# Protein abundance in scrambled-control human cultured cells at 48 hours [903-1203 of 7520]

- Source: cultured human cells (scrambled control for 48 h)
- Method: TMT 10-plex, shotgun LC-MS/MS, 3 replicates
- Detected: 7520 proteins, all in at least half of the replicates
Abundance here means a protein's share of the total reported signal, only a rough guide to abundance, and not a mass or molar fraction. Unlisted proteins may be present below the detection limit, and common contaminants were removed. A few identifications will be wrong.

| rank | symbol | amount (%) |
| --- | --- | --- |
| 903 | RAB18 | 0.018 |
| 904 | CYC1 | 0.018 |
| 905 | GTF2F2 | 0.018 |
| 906 | ZRANB2 | 0.018 |
| 907 | VPS29 | 0.018 |
| 908 | GET3 | 0.018 |
| 909 | BLVRA | 0.018 |
| 910 | ATP2B4 | 0.018 |
| 911 | ROCK1 | 0.018 |
| 912 | MCM3 | 0.018 |
| 913 | MT1H | 0.018 |
| 914 | CD55 | 0.018 |
| 915 | CKB | 0.018 |
| 916 | MTA2 | 0.018 |
| 917 | RPS14 | 0.018 |
| 918 | TMOD3 | 0.018 |
| 919 | PPID | 0.018 |
| 920 | SOAT1 | 0.018 |
| 921 | GLO1 | 0.018 |
| 922 | CUL2 | 0.018 |
| 923 | SDAD1 | 0.018 |
| 924 | DNAJC8 | 0.018 |
| 925 | PRKAR2A | 0.018 |
| 926 | DDX50 | 0.018 |
| 927 | NOP2 | 0.018 |
| 928 | ALDH18A1 | 0.018 |
| 929 | RPN2 | 0.018 |
| 930 | PGLS | 0.018 |
| 931 | RPS27L | 0.018 |
| 932 | NPLOC4 | 0.018 |
| 933 | ATP6V1B2 | 0.018 |
| 934 | ACTR1A | 0.018 |
| 935 | OAT | 0.018 |
| 936 | CDCP1 | 0.018 |
| 937 | SRRM2 | 0.017 |
| 938 | EIF5 | 0.017 |
| 939 | SEC23A | 0.017 |
| 940 | AP1M1 | 0.017 |
| 941 | IPO4 | 0.017 |
| 942 | DNAJC7 | 0.017 |
| 943 | PRPS2 | 0.017 |
| 944 | MCM6 | 0.017 |
| 945 | PPP1CC | 0.017 |
| 946 | ROCK2 | 0.017 |
| 947 | HNRNPH3 | 0.017 |
| 948 | EPB41L2 | 0.017 |
| 949 | NCAPD2 | 0.017 |
| 950 | ELAVL1 | 0.017 |
| 951 | CORO1A | 0.017 |
| 952 | TMX1 | 0.017 |
| 953 | HARS2 | 0.017 |
| 954 | AIFM1 | 0.017 |
| 955 | PAPSS1 | 0.017 |
| 956 | ADSS2 | 0.017 |
| 957 | PFKM | 0.017 |
| 958 | IARS2 | 0.017 |
| 959 | EBNA1BP2 | 0.017 |
| 960 | TFG | 0.017 |
| 961 | VAT1 | 0.017 |
| 962 | ALDH7A1 | 0.017 |
| 963 | PDLIM7 | 0.017 |
| 964 | NAT10 | 0.017 |
| 965 | SEC22B | 0.017 |
| 966 | DPYSL3 | 0.017 |
| 967 | TIMM44 | 0.017 |
| 968 | PSMB3 | 0.017 |
| 969 | PREP | 0.017 |
| 970 | STK38 | 0.017 |
| 971 | ANXA7 | 0.017 |
| 972 | REEP5 | 0.017 |
| 973 | SCRN1 | 0.017 |
| 974 | ATP6V1C1 | 0.017 |
| 975 | GLS | 0.017 |
| 976 | DYNC1LI1 | 0.017 |
| 977 | NANS | 0.017 |
| 978 | DHX29 | 0.017 |
| 979 | PSMB5 | 0.017 |
| 980 | PPP1CB | 0.017 |
| 981 | CSNK2A1 | 0.016 |
| 982 | IPO9 | 0.016 |
| 983 | CLTB | 0.016 |
| 984 | PPME1 | 0.016 |
| 985 | EDF1 | 0.016 |
| 986 | CDC5L | 0.016 |
| 987 | PDS5A | 0.016 |
| 988 | FBL | 0.016 |
| 989 | MAGOH | 0.016 |
| 990 | MCTS1 | 0.016 |
| 991 | YES1 | 0.016 |
| 992 | PSMD4 | 0.016 |
| 993 | SRM | 0.016 |
| 994 | YLPM1 | 0.016 |
| 995 | MAGOHB | 0.016 |
| 996 | PFDN2 | 0.016 |
| 997 | GEMIN5 | 0.016 |
| 998 | MAP2K1 | 0.016 |
| 999 | BSG | 0.016 |
| 1000 | UQCRFS1 | 0.016 |
| 1001 | RPL22 | 0.016 |
| 1002 | STK24 | 0.016 |
| 1003 | UQCRFS1P1 | 0.016 |
| 1004 | NOP58 | 0.016 |
| 1005 | RAD23B | 0.016 |
| 1006 | CLUH | 0.016 |
| 1007 | ANXA11 | 0.016 |
| 1008 | PSME2 | 0.016 |
| 1009 | FMR1 | 0.016 |
| 1010 | NCEH1 | 0.016 |
| 1011 | SEC23B | 0.016 |
| 1012 | NCKAP1 | 0.016 |
| 1013 | BZW2 | 0.016 |
| 1014 | IDH3A | 0.016 |
| 1015 | SCP2 | 0.016 |
| 1016 | PDLIM1 | 0.016 |
| 1017 | FLII | 0.016 |
| 1018 | THOP1 | 0.016 |
| 1019 | RBBP4 | 0.016 |
| 1020 | SNRPA | 0.016 |
| 1021 | UBLCP1 | 0.016 |
| 1022 | PSMD7 | 0.016 |
| 1023 | SART3 | 0.016 |
| 1024 | SOD1 | 0.016 |
| 1025 | BUB3 | 0.016 |
| 1026 | DNM3 | 0.016 |
| 1027 | ABCF2 | 0.015 |
| 1028 | CYRIB | 0.015 |
| 1029 | FARSB | 0.015 |
| 1030 | DYSF | 0.015 |
| 1031 | CSRP1 | 0.015 |
| 1032 | EIF2B1 | 0.015 |
| 1033 | DIS3 | 0.015 |
| 1034 | GNE | 0.015 |
| 1035 | DBN1 | 0.015 |
| 1036 | SEC23IP | 0.015 |
| 1037 | WBP2 | 0.015 |
| 1038 | MRTO4 | 0.015 |
| 1039 | LAMP1 | 0.015 |
| 1040 | DOCK9 | 0.015 |
| 1041 | NSDHL | 0.015 |
| 1042 | ARMC6 | 0.015 |
| 1043 | ACAT2 | 0.015 |
| 1044 | TTLL12 | 0.015 |
| 1045 | SEC31A | 0.015 |
| 1046 | DKC1 | 0.015 |
| 1047 | ZFR | 0.015 |
| 1048 | APP | 0.015 |
| 1049 | BAG6 | 0.015 |
| 1050 | SRSF9 | 0.015 |
| 1051 | CAPZA2 | 0.015 |
| 1052 | STAT1 | 0.015 |
| 1053 | VRK1 | 0.015 |
| 1054 | GNAI2 | 0.015 |
| 1055 | CAV1 | 0.015 |
| 1056 | ERP44 | 0.015 |
| 1057 | THBS1 | 0.015 |
| 1058 | SFXN1 | 0.015 |
| 1059 | EHD4 | 0.015 |
| 1060 | CLIP1 | 0.015 |
| 1061 | CTBP1 | 0.015 |
| 1062 | AGO2 | 0.015 |
| 1063 | SF3A3 | 0.015 |
| 1064 | ARHGEF1 | 0.015 |
| 1065 | SF3A1 | 0.015 |
| 1066 | PGM2 | 0.015 |
| 1067 | LDLR | 0.015 |
| 1068 | PSMB6 | 0.015 |
| 1069 | CTNNA1 | 0.015 |
| 1070 | PPIL1 | 0.015 |
| 1071 | PPM1G | 0.015 |
| 1072 | USP5 | 0.015 |
| 1073 | ALDH1B1 | 0.015 |
| 1074 | CYFIP1 | 0.015 |
| 1075 | SSBP1 | 0.015 |
| 1076 | PLAA | 0.015 |
| 1077 | LAMP2 | 0.015 |
| 1078 | SLC16A3 | 0.015 |
| 1079 | CMPK1 | 0.014 |
| 1080 | ATXN2 | 0.014 |
| 1081 | CTNND1 | 0.014 |
| 1082 | AKR1C1 | 0.014 |
| 1083 | CLINT1 | 0.014 |
| 1084 | SUCLA2 | 0.014 |
| 1085 | CDK12 | 0.014 |
| 1086 | CNBP | 0.014 |
| 1087 | HERC4 | 0.014 |
| 1088 | YARS2 | 0.014 |
| 1089 | EIF2A | 0.014 |
| 1090 | ARHGAP29 | 0.014 |
| 1091 | TSG101 | 0.014 |
| 1092 | CPD | 0.014 |
| 1093 | FAM120A | 0.014 |
| 1094 | NOC3L | 0.014 |
| 1095 | ELOB | 0.014 |
| 1096 | NKRF | 0.014 |
| 1097 | RGPD1 | 0.014 |
| 1098 | DPP9 | 0.014 |
| 1099 | PSMD8 | 0.014 |
| 1100 | LUZP1 | 0.014 |
| 1101 | CLTA | 0.014 |
| 1102 | FKBP3 | 0.014 |
| 1103 | PYCR2 | 0.014 |
| 1104 | ARF5 | 0.014 |
| 1105 | TP53 | 0.014 |
| 1106 | LACTB | 0.014 |
| 1107 | ACOT7 | 0.014 |
| 1108 | SH3BGRL3 | 0.014 |
| 1109 | SERPINB8 | 0.014 |
| 1110 | TOR1AIP1 | 0.014 |
| 1111 | KIF11 | 0.014 |
| 1112 | RPS26 | 0.014 |
| 1113 | AHCYL2 | 0.014 |
| 1114 | BTF3 | 0.014 |
| 1115 | TOMM40 | 0.014 |
| 1116 | PSMB7 | 0.014 |
| 1117 | IGF2BP2 | 0.014 |
| 1118 | DPP3 | 0.014 |
| 1119 | TMED2 | 0.014 |
| 1120 | AKR1C3 | 0.014 |
| 1121 | CYB5R3 | 0.014 |
| 1122 | XPO5 | 0.014 |
| 1123 | BCLAF1 | 0.014 |
| 1124 | PSMB4 | 0.014 |
| 1125 | DDX42 | 0.014 |
| 1126 | TSPO | 0.014 |
| 1127 | MBOAT7 | 0.014 |
| 1128 | PNPLA6 | 0.014 |
| 1129 | TXNDC17 | 0.014 |
| 1130 | PRPF3 | 0.014 |
| 1131 | SNU13 | 0.014 |
| 1132 | NAP1L4 | 0.014 |
| 1133 | TCERG1 | 0.014 |
| 1134 | GNAS | 0.014 |
| 1135 | TBRG4 | 0.014 |
| 1136 | CNP | 0.014 |
| 1137 | POLR2B | 0.014 |
| 1138 | PSME1 | 0.013 |
| 1139 | HADH | 0.013 |
| 1140 | ACIN1 | 0.013 |
| 1141 | FUBP3 | 0.013 |
| 1142 | PRRC1 | 0.013 |
| 1143 | HDGF | 0.013 |
| 1144 | PLOD2 | 0.013 |
| 1145 | HMGB3 | 0.013 |
| 1146 | FYN | 0.013 |
| 1147 | UBTF | 0.013 |
| 1148 | SLTM | 0.013 |
| 1149 | PHGDH | 0.013 |
| 1150 | PPP2R2A | 0.013 |
| 1151 | RGPD5 | 0.013 |
| 1152 | PITPNB | 0.013 |
| 1153 | ECE1 | 0.013 |
| 1154 | EIF2S2 | 0.013 |
| 1155 | NUP98 | 0.013 |
| 1156 | ARHGEF2 | 0.013 |
| 1157 | CCAR1 | 0.013 |
| 1158 | PLXNB2 | 0.013 |
| 1159 | PITPNA | 0.013 |
| 1160 | DHX30 | 0.013 |
| 1161 | SAR1A | 0.013 |
| 1162 | PTK2 | 0.013 |
| 1163 | RDH11 | 0.013 |
| 1164 | PIN1 | 0.013 |
| 1165 | RPS29 | 0.013 |
| 1166 | TSR1 | 0.013 |
| 1167 | CHORDC1 | 0.013 |
| 1168 | XPNPEP1 | 0.013 |
| 1169 | CRMP1 | 0.013 |
| 1170 | PLS1 | 0.013 |
| 1171 | CMBL | 0.013 |
| 1172 | PRKCA | 0.013 |
| 1173 | ILVBL | 0.013 |
| 1174 | PSME3 | 0.013 |
| 1175 | SON | 0.013 |
| 1176 | PPA2 | 0.013 |
| 1177 | PRDX5 | 0.013 |
| 1178 | MTREX | 0.013 |
| 1179 | SAMHD1 | 0.013 |
| 1180 | TJP1 | 0.013 |
| 1181 | ARHGAP1 | 0.013 |
| 1182 | OSBP | 0.013 |
| 1183 | RBM25 | 0.013 |
| 1184 | ZNF622 | 0.013 |
| 1185 | F3 | 0.013 |
| 1186 | STK4 | 0.013 |
| 1187 | NEDD4L | 0.013 |
| 1188 | RPL37A | 0.013 |
| 1189 | TMED10 | 0.013 |
| 1190 | PFAS | 0.013 |
| 1191 | RNPEP | 0.013 |
| 1192 | LAMB3 | 0.013 |
| 1193 | APRT | 0.013 |
| 1194 | NUP153 | 0.013 |
| 1195 | USP7 | 0.013 |
| 1196 | KHDRBS3 | 0.013 |
| 1197 | LRRC47 | 0.013 |
| 1198 | NUP214 | 0.013 |
| 1199 | KRI1 | 0.013 |
| 1200 | DDX18 | 0.013 |
| 1201 | PRPF40A | 0.013 |
| 1202 | SAP18 | 0.012 |
| 1203 | SAR1B | 0.012 |